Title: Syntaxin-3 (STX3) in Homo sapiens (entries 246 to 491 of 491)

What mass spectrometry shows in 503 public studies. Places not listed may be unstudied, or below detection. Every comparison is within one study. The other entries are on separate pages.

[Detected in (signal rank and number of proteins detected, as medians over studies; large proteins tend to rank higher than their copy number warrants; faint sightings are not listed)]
HAP1 cells  #4200 of 7200 (8 studies, middle half 3800 to 4600)
IMR-90 cells  #4300 of 7500 (1 study)
GAMG cells  #4000 of 6600 (1 study)
MFM223 and MDA-MB-231 cells  #4100 of 6900 (1 study)
peripheral blood mononuclear cells  #3900 of 6300 (3 studies, 2500 to 4200)
iPSC-derived astrocytes  #4100 of 6900 (2 studies, 3400 to 4900)
U-87 MG cells  #4400 of 7900 (2 studies, 4300 to 4600)
HT-1080 cells  #4200 of 6900 (2 studies, 3200 to 5100)
Flp-In T-REx 293 cells  #4600 of 8300 (1 study)
MV4-11 cells  #4300 of 7400 (3 studies, 4100 to 6400)
peripheral blood leukemia cells  #3700 of 5500 (1 study)
SIG-M5 cells  #3800 of 5800 (1 study)
AML cells  #4000 of 6300 (2 studies, 3700 to 4400)
choroid plexus organoids  #4000 of 6300 (1 study)
PC-3 cells  #4200 of 7000 (4 studies, 1800 to 6000)
HEL92.1.7 cells  #3900 of 5800 (1 study)
iPSC-derived retinal pigment epithelium  #4400 of 7600 (1 study)
fibroblasts  #4300 of 7200 (2 studies, 4000 to 4700)
lentoid bodies  #4800 of 8700 (1 study)
colon organoids  #4400 of 7500 (1 study)
HPAC cells  #4000 of 6100 (1 study)
colon goblet cells  #4300 of 6800 (1 study)
MD55A3 cells  #4600 of 7700 (1 study)
cancer cell lines  #4500 of 7300 (1 study)
cholangiocytes  #4600 of 7500 (1 study)
COR-L24 cells  #4900 of 8500 (1 study)
foreskin fibroblasts  #5000 of 9000 (1 study)
T24 cells  #4700 of 7700 (2 studies, 2800 to 6600)
KG-1 cells  #4200 of 6000 (1 study)
retinal pigment epithelium  #4500 of 7100 (1 study)
ovarian clear cell carcinoma cells  #4200 of 6100 (1 study)
SH-SY5Y cells  #5200 of 8900 (2 studies, 4800 to 5600)
pericytes (Homo sapiens with Severe acute respiratory syndrome coronavirus 2)  #4500 of 6500 (1 study)
SUM159PT cells  #4800 of 7200 (1 study)
ovarian tumor  #4800 of 7300 (3 studies, 4300 to 5000)
KM12C cells  #4700 of 6800 (1 study)
EA.hy926 cells  #5100 of 7900 (2 studies, 4600 to 5600)
HepG2 cells  #5100 of 7800 (9 studies, middle half 3900 to 5200)
NALM-6 cells  #5200 of 8100 (1 study)
cultured cancer cells  #5400 of 8300 (1 study)
PSN1 cells  #5600 of 8900 (1 study)
HMy2.C1R cells  #5200 of 7700 (1 study)
OCI-Ly1 cells  #5300 of 7900 (1 study)
prefrontal cortex  #5700 of 8500 (1 study)
Merkel cell carcinoma xenograft tumor (Homo sapiens with Mus musculus)  #6400 of 11000 (1 study)
1321N1 cells  #6600 of 11000 (1 study)
NCI-H660 cells  #6200 of 9500 (1 study)

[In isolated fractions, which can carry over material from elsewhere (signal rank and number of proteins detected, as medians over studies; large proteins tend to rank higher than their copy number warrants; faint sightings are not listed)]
retina, RIPA buffer extract  #140 of 4600 (1 study)
HEK293T cells, lysosomes  #180 of 2700 (1 study)
Caco-2 cells, extracellular vesicles  #170 of 1700 (1 study)
ARPE-19 cells, late endosomes  #220 of 2400 (1 study)
Caco-2 cells, membranes  #340 of 2600 (1 study)
amniotic fluid, extracellular vesicles  #450 of 3400 (3 studies, 100 to 710)
seminal plasma, extracellular vesicles  #370 of 2200 (1 study)
K562 cells, mitochondria insoluble fraction  #410 of 2700 (1 study)
SH-SY5Y cells, plasma membrane  #550 of 4600 (1 study)
ARPE-19 cells, early endosomes  #410 of 2600 (1 study)
HEK293T cells, microsomes  #670 of 5600 (1 study)
urine, extracellular vesicles  #390 of 1700 (1 study)
nasal epithelial cells, mucus  #590 of 4000 (1 study)
ARPE-19 cells, extracellular vesicles  #410 of 1700 (1 study)
MDA-MB-231 cells, extracellular vesicles  #460 of 2100 (1 study)
Expi293F cells, extracellular vesicles  #540 of 2900 (1 study)
U2OS cells, mitochondrial membranes  #620 of 3600 (1 study)
K562 cells, lysosomes  #620 of 3700 (1 study)
bronchial epithelial cells, mucus  #650 of 4000 (1 study)
NB-EBC1 cells, plasma membrane  #830 of 5000 (1 study)
retina, lysis buffer extract  #790 of 4400 (1 study)
MCF10A cells, extracellular vesicles  #540 of 2100 (1 study)
SK-N-AS cells, plasma membrane  #810 of 4400 (1 study)
K562 cells, lysosomal insoluble fraction  #760 of 3600 (1 study)
neuroblastoma xenograft, plasma membrane  #900 of 4400 (1 study)
hippocampus, lysis buffer extract  #1100 of 4300 (1 study)
A549 cells, late endosomes (Homo sapiens with Influenza A virus)  #1500 of 7200 (1 study)
LAPC-4 cells, extracellular vesicles  #1500 of 5600 (1 study)
LS1034 cells, culture medium  #1500 of 5700 (1 study)

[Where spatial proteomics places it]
plasma membrane  U2OS cells, Flp-In 293 cells, MRC-5 cells, fibroblasts, HFFF2 cells, A549 cells

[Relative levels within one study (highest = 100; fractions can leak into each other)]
endometrium cancer cell lines 100, large intestine cancer cell lines 95, skin cancer cell lines 95, stomach cancer cell lines 87, down to bone cancer cell lines 26
HCC1954 cells 100, SK-BR-3 cells 82, HCC1187 cells 70, HCC70 cells 69, down to HCC1569 cells 47
CAL-51 cells 100, T47D cells 76, MCF7 cells 69, SUM149PT cells 68, down to HCC1419 cells 46
SUM185PE cells 100, MDA-MB-231 cells 51, MDA-MB-468 cells 48, HCC1937 cells 44, down to HCC1599 cells 27
HT-29 cells 100, RKO cells 68, induced pluripotent stem cells 49
embryoid bodies 100, embryonic stem cells 53, foreskin fibroblasts 43
Mono-Mac-6 cells 100, SKM-1 cells 64, MM6 cells 62, MM1 cells 56, down to SET-2 cells 10
SK-MEL-3 cells 100, SH-4 cells 58, SK-MEL-1 cells 51, G-361 cells 35, down to RPMI-7951 cells 11
TALL-104 cells 100, SEM cells 28, Kasumi-2 cells 25, SUP-B15 cells 25, down to MOLT-14 cells 5
SU.86.86 cells 100, TT cells 64, COR-L24 cells 18, KYSE-270 cells 2
Caco-2 cells membranes 100, SK-BR-3 cells membranes 19, PNT2 cells membranes 16
HuH-6 cells 100, HLE cells 67, Huh7 cells 61, Hep3B cells 57, down to HepG2 cells 7
K562 cells 100, SK-MEL-2 cells 87, LPS141 cells 56, SK-MEL-147 cells 54, down to Jurkat cells 7
Huh-6 cells 100, HLE cells 67, Huh7 cells 61, Hep3B cells 57, down to PH5CH-LTm cells 4
fractions of HEK293T cells: microsomes 100, REEP5-positive ER membrane vesicles 64, whole 36
fractions of HEK293T cells: microsomes 100, whole 48, SEC61b-positive ER membrane vesicles 45
fractions of MDA-MB-231 cells: large extracellular vesicles 100, small extracellular vesicles 75, blebbisomes 43, motile vesicles 42

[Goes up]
vemurafenib (24 h) vs untreated [human A375 melanoma cells]: 1.6x (n=3)
BRAF-inhibitor-resistant A375R vs parental A375, both DMSO-treated [BRAF-inhibitor-resistant human A375R melanoma cells selected with PLX4032 vs human A375 melanoma cells]: 1.6x (n=4)
NS1 G184R vs NS1 G184 virus (F103/M106 background) [human A549 cells]: 2.7x (n=6)
4 Gy ionizing radiation vs unirradiated, both PRDX6 knockdown [human A549 lung carcinoma cells]: 1.8x (n=3)
tazemetostat vs DMSO, wild-type HIV-1 infection [human CD4+ T cells infected in vitro with wild-type HIV-1]: 2.8x (n=6)
1% O2 vs 20% O2 for 7 days [primary human coronary artery endothelial cells cultured for 7 days]: 2.1x (n=5)
p62 knockdown vs control shRNA [cultured human cancer cells carrying mutant p53 R273H]: 1.6x (n=2)
p53 and p62 double knockdown vs control shRNA [cultured human cancer cells carrying mutant p53 R273H]: 1.6x (n=2)
covalent PIN1 inhibitor CL41 vs DMSO [cultured human cells]: 1.3x (n=2)
Torin plus ATR inhibitor vs Torin alone [cultured human cells (FamC set)]: 1.6x (n=4)
Torin plus ATR inhibitor vs Torin alone [cultured human cells (FamB set)]: 1.6x (n=4)
STM METTL3 inhibitor vs DMSO [cultured human cells]: 1.3x (n=4)
embryoid body differentiation vs undifferentiated stem cells [embryoid bodies differentiated from human HS980 embryonic stem cells vs human HS980 embryonic stem cells]: 1.8x (n=3)
neoplastic parenchyma vs histologically healthy acinar parenchyma [microdissected parenchymal regions of pancreas from pancreatic ductal adenocarcinoma patients]: 3.6x (n=9)
gefitinib-resistant HCC827/GR vs parental HCC827 [human HCC827 lung adenocarcinoma cells]: 2.6x (n=3)
BRG1 knockout after 8 months vs early time point [human HCT116 colorectal cancer cells]: 1.6x (n=2)
KRAS G12D vs wild-type KRAS expression [human HEK293 Flp-In T-REx cells with tetracycline-induced KRAS-APEX2 fusion]: 1.6x (n=3)
KRAS G13D vs wild-type KRAS expression [human HEK293 Flp-In T-REx cells with tetracycline-induced KRAS-APEX2 fusion]: 1.6x (n=3)
COX6B1 knockout vs wild type [human HEK293 cells]: 1.8x (n=3)
ATP5F1B knockout vs wild type [human HEK293 cells]: 1.8x (n=3)
hypoxia (1% O2, 1 week) vs normoxia (21% O2) [human HEK293 wild-type cells]: 2.4x (n=3)
HBO1 overexpression vs empty vector [human HEK293T cells]: quantified only in HBO1 overexpression (n=3)
DMAC1 knockout vs wild type [human HEK293T cells]: 1.6x (n=3)
NDUFB10 knockout vs wild type [human HEK293T cells]: 1.6x (n=3)
MG132 vs DMSO in complete medium [human HEK293T cells]: 1.8x (n=4)
day 20 of HC3X differentiation vs day 0 undifferentiated [human induced pluripotent stem cells undergoing hepatogenic differentiation]: 9.7x (n=4)
PRMT6 knockout vs none, both in JMJD5 knockout cells [human HepG2 cells]: 1.5x (n=3)
HCMV infection (72 h) vs mock, in wild-type cells [human HFF-1 foreskin fibroblasts]: 3.7x (n=4)
venetoclax-azacitidine resistant subline vs parental [human HL-60 acute myeloid leukemia cells]: 1.6x (n=4)
sodium butyrate (0.5 mM, 5 days) vs undifferentiated [human HL-60 clone 15 cells]: 2x (n=4)
sodium butyrate plus IL-5 (5 days) vs undifferentiated [human HL-60 clone 15 cells]: 2.1x (n=4)
elesclomol with CuCl2 vs vehicle (DMSO) [human HT-1080 fibrosarcoma cells]: 1.4x (n=3)
SARS-CoV infection (24 h) vs mock [human Huh7 hepatoma cells]: 1.3x (n=3)
10 mM FAC with copper vs untreated [human Huh7 hepatoma cells]: 1.6x (n=4)
Inflachromene (5 days) vs untreated [proliferative early-passage human IMR90 lung fibroblasts]: 1.9x (n=3)
induced hepatocytes vs iPSCs, both control [induced hepatocytes differentiated from human iPSCs in culture vs human induced pluripotent stem cells]: 4.8x (n=5)
iPSC 201B7 vs parental dermal fibroblasts [human induced pluripotent stem cells 201B7 vs human dermal fibroblasts HDF1388 in culture]: 2.4x (n=3)
day 17 of differentiation vs day 0 [human induced pluripotent stem cells differentiated into keratinocytes in culture]: 2x (n=5)
day 4 of differentiation vs day 0 iPSCs [human Ff-I01 iPSCs differentiated into hepatocyte-like cells in 2D culture]: 2x (n=2)
day 7 of differentiation vs day 0 iPSCs [human Ff-I01 iPSCs differentiated into hepatocyte-like cells in 2D culture]: 5.5x (n=3)
day 9 of differentiation vs day 0 iPSCs [human Ff-I01 iPSCs differentiated into hepatocyte-like cells in 2D culture]: 5.1x (n=3)
day 11 of differentiation vs day 0 iPSCs [human Ff-I01 iPSCs differentiated into hepatocyte-like cells in 2D culture]: 7.1x (n=3); this study has 3 more such comparisons
MYLIP knockdown vs non-targeting control [lysosomes isolated by Lyso-IP from human K562 CRISPRi cells (total lysosomal extract)]: 2.1x (n=3)
10-fold excess cysteine vs complete medium (24 h) [human K562 cells]: 1.6x (n=4)
10 nM R1881 vs ethanol vehicle [human LNCaP cells grown in charcoal-stripped serum medium]: 2.3x (n=3)
compound T (48 h) vs DMSO [human LNCaP cells]: 1.6x (n=3)
STARD7 shRNA knockdown vs control shRNA [human MCF7 breast cancer cells]: 2.1x (n=3)
palbociclib (7 days) vs DMSO, in serum-containing medium [human MDA-MB-231 breast cancer cells]: 1.7x (n=2)
palbociclib (7 days) vs DMSO, serum-free medium for the last 24 h [human MDA-MB-231 breast cancer cells]: 1.6x (n=3)
palbociclib (7 days) vs DMSO [serum-free culture medium of human MDA-MB-231 breast cancer cells]: 1.4x (n=3)
radioresistant vs parental (radiosensitive) [human MDA-MB-231 triple-negative breast cancer cells]: 1.7x (n=3)
E14 (1 µM, 18 h) vs DMSO [human MM.1S multiple myeloma cells]: 2.5x (n=4)
DOT1L inhibitor plus EZH2 inhibitor vs DMSO [human OCI-Ly18 diffuse large B cell lymphoma cells]: 1.7x (n=4)
RMC-7977 (168 h) vs DMSO [human PANC-1 pancreatic cancer cells]: 1.8x (n=3)
sotorasib (5 days) vs DMSO [human pancreatic ductal adenocarcinoma cells]: 1.6x (n=3)
500 nM brequinar (7 days) vs DMSO [human PaTu-8902 pancreatic cancer cells]: 1.5x (n=3)
5 uM brequinar (7 days) vs DMSO [human PaTu-8902 pancreatic cancer cells]: 1.8x (n=3)
ZNF217 knockout vs wild type [human RC-K8 lymphoma cell clones]: 1.6x (n=4)
CTCF degradation by IAA (48 h) vs untreated [human SEM B-cell acute lymphoblastic leukemia cells carrying an auxin-inducible degron on CTCF]: 1.4x (n=3)
10 µM TBBPA vs DMSO (8 days) [in vitro differentiated human SGBS adipocytes]: 1.5x (n=4)
differentiated vs undifferentiated, wild type [human SH-SY5Y neuroblastoma cells]: quantified only in Diff WT (n=3)
differentiation for 10 days vs undifferentiated, wild type [human SH-SY5Y neuroblastoma cells]: 2.2x (n=3)
2 days after wounding vs 1 day after wounding [full-thickness skin biopsies from leg wounds of healthy older adults]: 1.4x (n=14)
MZ1-resistant vs parental [human SUM159 breast cancer cells]: 3.5x (n=4)
Semliki Forest virus infection vs mock [human THP-1 cells]: 3.6x (n=4)
PMA-differentiated M0 macrophages vs undifferentiated THP-1 monocytes [PMA-differentiated human THP-1 macrophages vs human THP-1 cells]: 1.6x (n=3)
prostratin vs untreated [human U1 promonocytic cells latently infected with HIV-1]: 1.3x (n=3)
DON plus prostratin vs untreated [human U1 promonocytic cells latently infected with HIV-1]: 1.4x (n=3)
temozolomide for 6 days vs untreated [human U251 glioblastoma cells under continuous temozolomide treatment]: 2.6x (n=5)
temozolomide for 10 days vs untreated [human U251 glioblastoma cells under continuous temozolomide treatment]: 2.8x (n=5)
temozolomide for 13 days vs untreated [human U251 glioblastoma cells under continuous temozolomide treatment]: 1.8x (n=5)
temozolomide for 21 days vs untreated [human U251 glioblastoma cells under continuous temozolomide treatment]: 1.6x (n=5)
TBXT-inhibiting DARPin D4 vs control DARPin E3_5, both with non-targeting sgRNA [human UM-Chor1 chordoma cells expressing Cas9]: 2.3x (n=3)
TBXT-inhibiting DARPin D4 vs control DARPin E3_5, both with IGFBP3 knockout [human UM-Chor1 chordoma cells expressing Cas9]: 1.9x (n=3)
aging vs control [human WI-38 fibroblast cells]: 2x

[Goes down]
NS1 G184R vs NS1 G184 virus (dsRNA-binding mutant, F103/M106 background) [human A549 cells]: quantified only in dsRBD mutant FM G184 (n=6)
term vs second trimester gestation [extracellular vesicles isolated from human amniotic fluid]: 2.2x (n=6)
EBV infection (4 days) vs uninfected [primary B cells isolated from human peripheral blood and cultured]: 1.3x (n=3)
EBV infection (7 days) vs uninfected [primary B cells isolated from human peripheral blood and cultured]: 2.1x (n=3)
EBV infection (14 days) vs uninfected [primary B cells isolated from human peripheral blood and cultured]: 3.2x (n=3)
EBV infection (28 days) vs uninfected [primary B cells isolated from human peripheral blood and cultured]: 4.1x (n=3)
3D culture vs 2D culture [human C3A hepatocellular carcinoma cells]: 3.1x (n=3)
cortical organoids (IDMA medium) vs undifferentiated iPSCs [10-week cortical organoids differentiated from human induced pluripotent stem cells vs human induced pluripotent stem cells (UCLiOO017-A-1 line)]: quantified only in iPSC (n=3)
embryoid bodies vs iPSCs [embryoid bodies differentiated from human hi12 iPSCs vs human hi12 induced pluripotent stem cells]: 1.3x (n=3)
MFN2-FLAG re-expression vs MFN2 knockout [human HEK293 cells]: 1.8x (n=5)
TSPAN2 overexpression vs CD63 overexpression [extracellular vesicles from human HEK-293T cells]: quantified only in CD63 (n=3)
MARCHF6 knockout vs non-targeting control [human HEK293T cells]: 1.4x (n=3)
HNF4A DNA-binding domain deletion vs wild type, at day 16 [immature hepatocytes (day 16 of differentiation) derived from human embryonic stem cells]: 1.6x (n=4)
follistatin vs untreated [human embryonic stem cell-derived skeletal muscle myotubes (GENEA016 line) differentiated in culture]: 1.5x (n=3)
Ngn2-induced neurons (18 days) vs hiPSCs [human hiPSC-derived Ngn2-induced neurons vs human hiPSCs]: 45x (n=2)
day 4 vs day 0 of neuronal differentiation [H9 human embryonic stem cells differentiating into induced neurons by NGN2 induction]: 1.8x (n=2)
day 6 vs day 0 of neuronal differentiation [H9 human embryonic stem cells differentiating into induced neurons by NGN2 induction]: 3.9x (n=2)
day 8 vs day 0 of neuronal differentiation [H9 human embryonic stem cells differentiating into induced neurons by NGN2 induction]: 4.5x (n=2)
day 10 vs day 0 of neuronal differentiation [H9 human embryonic stem cells differentiating into induced neurons by NGN2 induction]: 5.8x (n=2)
day 12 vs day 0 of neuronal differentiation [H9 human embryonic stem cells differentiating into induced neurons by NGN2 induction]: 10x (n=2)
day 7 of neuronal induction vs undifferentiated iPSCs [human iPSC-derived cells carrying doxycycline-inducible NGN2, cultured feeder-free]: quantified only in iPSC (n=3)
day 14 of neuronal induction vs undifferentiated iPSCs [human iPSC-derived cells carrying doxycycline-inducible NGN2, cultured feeder-free]: quantified only in iPSC (n=3)
passage 0 vs day 17 of differentiation [human induced pluripotent stem cells differentiated into keratinocytes in culture]: 2.1x (n=5)
day 3 of neuronal differentiation vs undifferentiated iPSCs [human KOLF2.1J iPSCs differentiated into neurons in culture]: 2.7x (n=5)
day 10 of neuronal differentiation vs undifferentiated iPSCs [human KOLF2.1J iPSCs differentiated into neurons in culture]: 27x (n=5)
day 14 of neuronal differentiation vs undifferentiated iPSCs [human KOLF2.1J iPSCs differentiated into neurons in culture]: 11x (n=5)
day 21 of neuronal differentiation vs undifferentiated iPSCs [human KOLF2.1J iPSCs differentiated into neurons in culture]: 14x (n=5)
day 28 of neuronal differentiation vs undifferentiated iPSCs [human KOLF2.1J iPSCs differentiated into neurons in culture]: quantified only in day 0 (n=5)
day 3 vs day 0 of doxycycline-induced NGN3 differentiation [human NGN3-inducible iPSC-derived neurons (NGN3m line) differentiated in culture]: 1.7x (n=3)
day 5 vs day 0 of doxycycline-induced NGN3 differentiation [human NGN3-inducible iPSC-derived neurons (NGN3m line) differentiated in culture]: 2.1x (n=3)
chronic BRAF-inhibitor resistant vs parental, both DMSO-treated [human K029A melanoma cells]: 2.9x (n=3)
ATP6V1E1 knockdown vs non-targeting control [lysosomes isolated by Lyso-IP from human K562 CRISPRi cells (total lysosomal extract)]: 1.5x (n=3)
lung tumor vs normal tumor-adjacent tissue [lung tissue of non-small cell lung cancer patients]: 1.6x (n=25)
100 nM crenolanib vs DMSO control [extracellular vesicles secreted by human MOLM-14 acute myeloid leukemia cells]: 3.3x (n=3)
10 nM crenolanib plus 50 nM HPI-1 vs DMSO control [extracellular vesicles secreted by human MOLM-14 acute myeloid leukemia cells]: 2.5x (n=3)
M1 polarization (LPS + IFN-gamma) vs M2 polarization (IL-4 + IL-13) [in vitro polarized macrophages derived from blood monocytes of healthy donors]: 2.1x (n=3)
KSFM vs MEM culture medium in RWPE-1 cells [human RWPE-1 benign prostate epithelial cells]: 1.8x (n=3)
rosiglitazone vs DMSO (4 days) [in vitro differentiated human SGBS adipocytes]: 1.9x (n=4)
10 µM TBBPS vs DMSO (8 days) [in vitro differentiated human SGBS adipocytes]: 1.5x (n=4)
10 µM TCBPS vs DMSO (8 days) [in vitro differentiated human SGBS adipocytes]: 1.6x (n=4)
4 days vs 0 min of differentiation [human pluripotent stem cells differentiating into cerebral organoids]: 2.1x (n=4)
8 days vs 0 min of differentiation [human pluripotent stem cells differentiating into cerebral organoids]: 2.8x (n=4)
acidic pH 6.4 vs pH 7.4, both in hypoxia [human SW1222 colorectal cancer cells]: 1.8x (n=3)

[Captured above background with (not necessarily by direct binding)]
wild-type KRAS PhastID pull-down vs no-bait control [PhastID proximity-labeling streptavidin pull-downs from human A549 cells]: quantified only in KRAS WT bait (n=3)
KRAS G12C PhastID pull-down vs no-bait control [PhastID proximity-labeling streptavidin pull-downs from human A549 cells]: quantified only in KRAS G12C bait (n=3)
KRAS G12D PhastID pull-down vs no-bait control [PhastID proximity-labeling streptavidin pull-downs from human A549 cells]: quantified only in KRAS G12D bait (n=3)
KRAS G12V PhastID pull-down vs no-bait control [PhastID proximity-labeling streptavidin pull-downs from human A549 cells]: quantified only in KRAS G12V bait (n=3)
HA lysosome IP vs FLAG control IP, both mepazine-treated [lysosome immunoprecipitates (LysoIP, HA-tagged) from patient-derived glioblastoma stem-like cells vs FLAG-tag control immunoprecipitates from patient-derived glioblastoma stem-like cells]: 2.6x (n=4)
Kir2.1 wild-type BioID vs transmembrane control BioID [BirA*-FLAG bait BioID streptavidin pull-downs from human Flp-In T-REx 293 cells]: quantified only in Kir2.1 WT (n=3)
Kir2.1 Δ314-315 mutant BioID vs transmembrane control BioID [BirA*-FLAG bait BioID streptavidin pull-downs from human Flp-In T-REx 293 cells]: quantified only in Kir2.1 mutant (n=3)
APEX2-CFTR WT pull-down vs non-transfected cells [streptavidin pull-downs of biotinylated proteins from human HEK293 cells]: quantified only in APEX2-CFTR WT (n=3)
lysosomal APEX2 (LAMP1) vs cytosolic APEX2 (NES) [streptavidin pull-downs of APEX2-biotinylated proteins from human HEK293T cells]: 9.3x (n=3)
GFP-TSPN6 pull-down vs GFP alone [anti-GFP pull-downs from human MCF-7 cells overexpressing GFP-tagged proteins vs anti-GFP pull-downs from human MCF-7 cells overexpressing GFP]: quantified only in GFP-TSPN6 (n=4)
galectin-9 IP vs isotype IgG IP [anti-galectin-9 immunoprecipitates from human monocyte-derived dendritic cells vs anti-IgG isotype control immunoprecipitates from human monocyte-derived dendritic cells]: quantified only in Gal9 IP (n=3)
Rab27a-APEX2 pull-down vs NES-APEX2 pull-down [streptavidin pull-downs of biotinylated proteins from human umbilical vein endothelial cells (HUVEC)]: 3.2x (n=3)
Rab3b-APEX2 pull-down vs NES-APEX2 pull-down [streptavidin pull-downs of biotinylated proteins from human umbilical vein endothelial cells (HUVEC)]: 3.3x (n=3)

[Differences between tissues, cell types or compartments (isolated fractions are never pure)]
late vs early endosomes, infected without amphotericin B [Homo sapiens A549 cells]: 2x higher (n=3)
P1 subpopulation vs unfractionated bulk sEVs [Homo sapiens cardiac progenitor cells extracellular vesicles]: 6.3x higher (n=4)
membrane/organelle fraction vs cytosol, resting cells [Homo sapiens CD4+ T cells]: 1.6x higher (n=3)
nuclear vs cytoplasmic fraction, mock-infected [Homo sapiens foreskin fibroblasts]: 1.7x higher (n=3)
plasma membrane vs crude membrane in HBMEC/ciB cells [Homo sapiens HBMEC/ciB cells]: 1.5x higher (n=3)
plasma membrane vs crude membrane in hCMEC/D3 cells [Homo sapiens hCMEC/D3 cells]: 1.6x higher (n=3)
HCT116 vs HCT15 cells, both with BSA vehicle [Homo sapiens]: 2.8x lower (n=6)
microsomes vs cell lysate [human HEK293T cells expressing cleavable epitope-tagged REEP5]: 2.4x higher (n=3)
microsomes vs cell lysate [human HEK293T cells expressing cleavable epitope-tagged SEC61b]: 1.9x higher (n=3)
HepG2 cells vs PH5CH hepatocytes [Homo sapiens]: 4x lower (n=3)
HT-29 cells vs iPSCs [Homo sapiens]: 2x higher (n=3)
hiPS cells vs HEK293 cells, both carrying inducible KRAB-dCas9 [Homo sapiens]: 10x higher (n=3)
100,000 g pellet vs 10,000 g pellet [extracellular vesicles from conditioned medium of human Jurkat cells]: 2.2x higher (n=3)
low-density vs normal-density neutrophils, both from G-CSF-treated donors [Homo sapiens]: 4.3x lower (n=6)
low-density vs normal-density neutrophils, both after surgery [Homo sapiens]: 5.5x lower (n=4)
MoVes vs small EVs [extracellular vesicles from human MDA-MB-231 breast cancer cells]: 1.7x lower (n=3)
islets vs exocrine tissue, non-pregnant [Homo sapiens]: 3.7x higher (n=6)
RKO cells vs iPSCs [Homo sapiens]: 1.4x higher (n=3)
small extracellular vesicles vs cell lysate [human SW620 colorectal cancer cells]: 11x higher (n=3)
large extracellular vesicles vs cell lysate [human SW620 colorectal cancer cells]: 8.4x higher (n=3)

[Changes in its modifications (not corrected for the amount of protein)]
S206 phosphorylation (Q13277): vvDD-IL2 vaccinia virus infection vs mock [human PANC-1 pancreatic carcinoma cells]: 1.4x higher (n=4)